Title: Transaldolase (Taldo1) in Cricetulus griseus

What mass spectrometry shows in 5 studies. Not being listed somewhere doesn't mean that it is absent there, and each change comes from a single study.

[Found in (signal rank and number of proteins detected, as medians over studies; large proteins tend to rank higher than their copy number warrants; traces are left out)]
- CHO-K1 cells: rank 330 of 3700 (4 studies, 120 to 440)
- CHO-K1GS cells: rank 810 of 4700 (1 study)

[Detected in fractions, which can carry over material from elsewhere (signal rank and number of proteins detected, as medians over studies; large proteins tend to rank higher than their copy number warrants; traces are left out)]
- CHO cells, culture medium: rank 41 of 1400 (1 study)